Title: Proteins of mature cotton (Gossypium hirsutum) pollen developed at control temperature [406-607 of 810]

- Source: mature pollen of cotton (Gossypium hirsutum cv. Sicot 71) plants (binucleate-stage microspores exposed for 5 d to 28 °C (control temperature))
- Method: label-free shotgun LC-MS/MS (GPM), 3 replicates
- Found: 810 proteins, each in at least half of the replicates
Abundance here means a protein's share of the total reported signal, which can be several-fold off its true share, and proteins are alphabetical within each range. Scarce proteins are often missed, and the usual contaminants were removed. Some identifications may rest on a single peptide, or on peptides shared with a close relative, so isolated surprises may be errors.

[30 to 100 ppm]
A0A1U8J4Y5 (fasciclin-like arabinogalactan protein 3 {ECO:0000313); A0A1U8LUK0 (uncharacterized protein LOC107930989 {ECO:0000313); A0A1U8M970 (uncharacterized protein LOC107935322 {ECO:0000313); A0A1U8PA88 (probable fructokinase-4 {ECO:0000313); LOC107886002 (triosephosphate isomerase, cytosolic-like {ECO:0000313); LOC107887089 (Uncharacterized protein LOC107887089); LOC107890856 (protein C2-DOMAIN ABA-RELATED 4-like {ECO:0000313); LOC107893437 (leucine aminopeptidase 1-like isoform X1 {ECO:0000313); LOC107905500 (Uncharacterized protein isoform X1); LOC107908722 (Protein PSK SIMULATOR 1); LOC107909673 (probable protein phosphatase 2C 76 {ECO:0000313); LOC107916038 (Uncharacterized protein); LOC107917815 (Benzoquinone reductase {ECO:0000313); LOC107918028 (Glucose-6-phosphate isomerase {ECO:0000256); LOC107918379 (probable methyltransferase PMT17 {ECO:0000313); LOC107918987 (putative SNAP25 homologous protein SNAP30 {ECO:0000313); LOC107919547 (cytochrome c-like {ECO:0000313); LOC107921228 (beta-glucosidase BoGH3B-like {ECO:0000313); LOC107922181 (Phosphoglycerate kinase {ECO:0000256); LOC107922788 (60S ribosomal protein L23-like {ECO:0000313); LOC107925602 (DUF7745 domain-containing protein); LOC107927806 (endo-1,31,4-beta-D-glucanase-like {ECO:0000313); LOC107933625 (5--nucleotidase SurE-like {ECO:0000313); LOC107934339 (ervatamin-B-like {ECO:0000313); LOC107941169 (Coatomer subunit epsilon {ECO:0000256); LOC107941463 (guanine nucleotide-binding protein subunit beta-like protein {ECO:0000313); LOC107945881 (60S acidic ribosomal protein P1-like {ECO:0000313).
LOC107946711 (ATP synthase delta subunit 2 {ECO:0000313); LOC107949067 (10 kDa chaperonin-like {ECO:0000313); LOC107958983 (Transmembrane 9 superfamily member {ECO:0000256); LOC107963680 (UDP-L-rhamnose synthase {ECO:0000313); Q6VAF6 (Tubulin beta-6 chain).

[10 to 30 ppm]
14-3-3L (14-3-3 protein 7 {ECO:0000313); A0A1U8HL77 (kinesin-4-like {ECO:0000313); A0A1U8IG05 (Glutathione peroxidase {ECO:0000256); A0A1U8JVG4 (serpin-ZX-like {ECO:0000313); A0A1U8KFB3 (Midasin {ECO:0000256); A0A1U8KR19 (ubiquitin receptor RAD23d-like isoform X1 {ECO:0000313); A0A1U8L7S1; A0A1U8LNL2 (ruBisCO large subunit-binding protein subunit alpha-like {ECO:0000313); A0A1U8LPG6 (Starch synthase, chloroplastic/amyloplastic {ECO:0000256); A0A1U8LXC3 (aspartate--tRNA ligase 2, cytoplasmic-like isoform X2 {ECO:0000313); A0A1U8MQC5 (glucan endo-1,3-beta-glucosidase 8-like {ECO:0000313); A0A1U8MVA2 (Carboxypeptidase {ECO:0000256); A0A1U8MYY1 (Pyruvate kinase {ECO:0000256); A0A1U8N0Z6; A0A1U8NBQ0 (serine/threonine-protein kinase 16-like {ECO:0000313); A0A1U8NGX1 (polyubiquitin-like {ECO:0000313); A0A1U8NKL7 (V-type proton ATPase subunit C {ECO:0000256); A0A1U8PTP8 (uncharacterized protein LOC107961974 {ECO:0000313); A0A1U8PXG1; LMWHSP2 (17.5 kDa class I heat shock protein-like {ECO:0000313); LOC107886173 (ubiquitin carboxyl-terminal hydrolase 15-like isoform X2 {ECO:0000313); LOC107886300 (protein C2-DOMAIN ABA-RELATED 9-like {ECO:0000313); LOC107886994 (Pectate lyase {ECO:0000256); LOC107888597 (zinc-finger homeodomain protein 9-like {ECO:0000313); LOC107888669 (glutaredoxin-like {ECO:0000313).
LOC107889103 (Poly(A) polymerase); LOC107889126 (heat shock 70 kDa protein 15-like {ECO:0000313); LOC107889267 (Proteasome subunit alpha type {ECO:0000256); LOC107890769 (protein BOBBER 1-like {ECO:0000313); LOC107890839 (T-complex protein 1 subunit delta {ECO:0000256); LOC107891462 (10 kDa chaperonin-like {ECO:0000313); LOC107891756 (Proteasome subunit alpha type {ECO:0000256); LOC107892367 (Uncharacterized protein isoform X2); LOC107893925 (putative SNAP25 homologous protein SNAP30 {ECO:0000313); LOC107894018 (Uncharacterized protein At4g28440); LOC107895145 (histidinol dehydrogenase, chloroplastic-like isoform X2 {ECO:0000313); LOC107897793 (60S ribosomal protein L23a {ECO:0000313); LOC107898491 (Succinate dehydrogenase iron-sulfur subunit, mitochondrial {ECO:0000256); LOC107898498 (60S ribosomal protein L4); LOC107898859 (Glutamine synthetase {ECO:0000256); LOC107899194 (sucrose-phosphatase 2-like isoform X2 {ECO:0000313); LOC107899418 (late embryogenesis abundant protein D-34-like {ECO:0000313); LOC107901582 (40S ribosomal protein S12 {ECO:0000256); LOC107901806 (Eukaryotic translation initiation factor 3 subunit D {ECO:0000256); LOC107903233 (protein STRUBBELIG-RECEPTOR FAMILY 5-like {ECO:0000313); LOC107904077 (adenosine kinase 2-like {ECO:0000313); LOC107905012 (long chain acyl-CoA synthetase 9, chloroplastic-like {ECO:0000313); LOC107905348 (Pyruvate kinase {ECO:0000256); LOC107905916 (Aminomethyltransferase {ECO:0000256); LOC107907097 (thiol protease aleurain-like {ECO:0000313).
LOC107908343 (V-type proton ATPase subunit G {ECO:0000256); LOC107908656 (Proteasome subunit alpha type {ECO:0000256); LOC107908917 (Pectate lyase {ECO:0000256); LOC107908920 (methylmalonate-semialdehyde dehydrogenase , mitochondrial-like isoform X2 {ECO:0000313); LOC107909843 (Uncharacterized protein LOC107909843); LOC107911262 (aldose 1-epimerase isoform X2 {ECO:0000313); LOC107911700 (Proteasome subunit alpha type {ECO:0000256); LOC107911766 (alpha-soluble NSF attachment protein 2-like {ECO:0000313); LOC107912129 (malate dehydrogenase, chloroplastic {ECO:0000313); LOC107912464 (acetyl-CoA acetyltransferase, cytosolic 1-like {ECO:0000313); LOC107912878 (Isocitrate dehydrogenase {ECO:0000256); LOC107912931 (probable glutathione S-transferase {ECO:0000313); LOC107913416 (elongation factor 1-delta-like {ECO:0000313); LOC107913594 (Coatomer subunit delta {ECO:0000256); LOC107914251 (monothiol glutaredoxin-S15, mitochondrial-like {ECO:0000313); LOC107915254 (Alpha-galactosidase {ECO:0000256); LOC107915751 (chaperonin 60 subunit beta 2, chloroplastic {ECO:0000313); LOC107916291 (probable LRR receptor-like serine/threonine-protein kinase IRK {ECO:0000313); LOC107918015 (gamma carbonic anhydrase 1, mitochondrial-like {ECO:0000313); LOC107918475 (SNF1-related protein kinase regulatory subunit gamma-1-like {ECO:0000313); LOC107918546 (Eukaryotic translation initiation factor 5A {ECO:0000256); LOC107918559 (vesicle-associated protein 2-1-like {ECO:0000313); LOC107918866 (40S ribosomal protein S8 {ECO:0000256); LOC107919774 (late embryogenesis abundant protein, group 3-like {ECO:0000313); LOC107919820 (Dihydrolipoamide acetyltransferase component of pyruvate dehydrogenase complex {ECO:0000256).
LOC107919989 (sucrose transport protein SUC8-like {ECO:0000313); LOC107920754 (reactive Intermediate Deaminase A, chloroplastic isoform X2 {ECO:0000313); LOC107921938 (late embryogenesis abundant protein D-113-like {ECO:0000313); LOC107922074 (Glucose-6-phosphate isomerase {ECO:0000256); LOC107922353 (S-formylglutathione hydrolase {ECO:0000256); LOC107922441 (Proteasome subunit beta {ECO:0000256); LOC107922481 (stomatin-like protein 2, mitochondrial {ECO:0000313); LOC107922528 (outer envelope pore protein 16-3, chloroplastic/mitochondrial-like {ECO:0000313); LOC107923108 (probable methyltransferase PMT26 {ECO:0000313); LOC107923501 (villin-3-like {ECO:0000313); LOC107923836 (probable NADH dehydrogenase 1 alpha subcomplex subunit 5, mitochondrial isoform X1 {ECO:0000313); LOC107923961 (Ribonuclease {ECO:0000256); LOC107924270 (probable mitochondrial-processing peptidase subunit beta, mitochondrial {ECO:0000313); LOC107924555 (protein disulfide-isomerase like 2-2-like {ECO:0000313); LOC107924797 (NADH dehydrogenase iron-sulfur protein 4, mitochondrial-like {ECO:0000313); LOC107925006 (external alternative NAD(P)H-ubiquinone oxidoreductase B2, mitochondrial {ECO:0000313); LOC107925008 (probable cinnamyl alcohol dehydrogenase 9 isoform X1 {ECO:0000313); LOC107925251 (Obg-like ATPase 1 {ECO:0000256); LOC107925851 (beta-glucosidase BoGH3B-like {ECO:0000313); LOC107926160 (GDSL esterase/lipase At1g29660-like {ECO:0000313); LOC107926206 (transcription factor MYB46-like {ECO:0000313); LOC107926364 (NADH dehydrogenase 1 alpha subcomplex subunit 8-B-like {ECO:0000313); LOC107926414 (Pectinesterase {ECO:0000256); LOC107927068 (60S ribosomal protein L22-2 {ECO:0000313); LOC107928243 (40S ribosomal protein S19-3-like {ECO:0000313).
LOC107928653 (Glycine cleavage system H protein {ECO:0000256); LOC107928685 (NADH dehydrogenase flavoprotein 1, mitochondrial {ECO:0000256); LOC107928988 (Cyanate hydratase {ECO:0000256); LOC107929573 (Endonuclease MutS2 isoform X1); LOC107930935 (26S protease regulatory subunit 6A homolog {ECO:0000313); LOC107931298 (FAM10 family protein At4g22670-like isoform X2 {ECO:0000313); LOC107931447 (Uncharacterized protein); LOC107932396 (serine/threonine-protein phosphatase 2A 65 kDa regulatory subunit A beta isoform-like {ECO:0000313); LOC107932487 (Ferredoxin {ECO:0000256); LOC107932892 (probable aspartyl aminopeptidase {ECO:0000313); LOC107933114 (stem-specific protein TSJT1-like {ECO:0000313); LOC107934105 (40S ribosomal protein S16-like {ECO:0000313); LOC107934781 (TRAF-type domain-containing protein); LOC107934852 (Protein transport protein SEC23 {ECO:0000256); LOC107935017 (Polyadenylate-binding protein {ECO:0000256); LOC107935429 (beta-galactosidase 15-like {ECO:0000313); LOC107935464 (60S ribosomal protein L35a-1 {ECO:0000313); LOC107938355 (mitochondrial dicarboxylate/tricarboxylate transporter DTC-like {ECO:0000313); LOC107939081 (calreticulin-like {ECO:0000313); LOC107941050 (SNF1-related protein kinase regulatory subunit gamma-1-like {ECO:0000313); LOC107941539 (Peroxidase {ECO:0000256); LOC107941620 (ubiquitin-conjugating enzyme E2 36-like isoform X2 {ECO:0000313); LOC107942844 (T-complex protein 1 subunit theta-like {ECO:0000313); LOC107943053 (ATP synthase subunit delta-, mitochondrial-like {ECO:0000313); LOC107943055 (haloacid dehalogenase-like hydrolase domain-containing protein Sgpp isoform X2 {ECO:0000313).
LOC107943063 (multiprotein-bridging factor 1a-like {ECO:0000313); LOC107944052 (phosphoglucomutase, chloroplastic-like {ECO:0000313); LOC107945569 (Nucleoside diphosphate kinase {ECO:0000256); LOC107946154 (photosystem II repair protein PSB27-H1, chloroplastic-like {ECO:0000313); LOC107946222 (Uncharacterized protein At4g28440); LOC107946543 (ATP synthase subunit gamma, mitochondrial-like {ECO:0000313); LOC107947044 (V-type proton ATPase subunit E-like {ECO:0000313); LOC107947387 (heat shock 70 kDa protein, mitochondrial {ECO:0000313); LOC107948130 (caffeic acid 3-O-methyltransferase-like {ECO:0000313); LOC107948508 (Alpha-mannosidase {ECO:0000256); LOC107948607 (cAMP-regulated phosphoprotein 19-related protein); LOC107948902 (fimbrin-5-like {ECO:0000313); LOC107949056 (phosphoribosylaminoimidazole carboxylase, chloroplastic-like isoform X1 {ECO:0000313); LOC107949547 (GTP-binding protein SAR1A-like {ECO:0000313); LOC107950365 (60S acidic ribosomal protein P0 {ECO:0000256); LOC107950381 (6-phosphogluconate dehydrogenase, decarboxylating {ECO:0000256); LOC107950606 (Transmembrane protein); LOC107950660 (cytochrome P450 89A2-like {ECO:0000313); LOC107952591 (Transmembrane protein); LOC107953148 (dnaJ protein homolog {ECO:0000313); LOC107953447 (14-3-3-like protein A {ECO:0000313); LOC107953894 (Aminopeptidase {ECO:0000256); LOC107954190 (ABC transporter G family member 31-like {ECO:0000313); LOC107954353 (probable protein disulfide-isomerase A6 {ECO:0000313); LOC107954515 (late embryogenesis abundant protein Lea14-A {ECO:0000313).
LOC107955098 (Pectinesterase {ECO:0000256); LOC107955628 (60S ribosomal protein L13 {ECO:0000256); LOC107955733 (fimbrin-5-like isoform X1 {ECO:0000313); LOC107956380 (zinc transporter 1-like {ECO:0000313); LOC107956734 (probable methyltransferase PMT3 {ECO:0000313); LOC107957852 (phosphoglycerate mutase-like protein {ECO:0000313); LOC107958303 (Proteasome subunit alpha type {ECO:0000256); LOC107958777 (40S ribosomal protein S3-2-like {ECO:0000313); LOC107959137 (protein TOC75-3, chloroplastic-like {ECO:0000313); LOC107959805 (probable prolyl 4-hydroxylase 7 {ECO:0000313); LOC107960482 (glycine, alanine and asparagine-rich protein-like {ECO:0000313); LOC107960483 (Uncharacterized PE-PGRS family protein PE_PGRS54-like); LOC107960610 (Agglutinin domain-containing protein); LOC107962490 (Ubiquitin-fold modifier 1 {ECO:0000256).

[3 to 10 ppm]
A0A1U8PFU1 (glutathione S-transferase L1-like {ECO:0000313); LOC107906317 (Transmembrane 9 superfamily member {ECO:0000256); LOC107908812 (cysteine proteinase RD19a-like {ECO:0000313); LOC107909130 (DUF2062 domain-containing protein); LOC107932874 (mitochondrial-processing peptidase subunit alpha-like isoform X2 {ECO:0000313); LOC107951345 (Biotin carboxylase {ECO:0000256).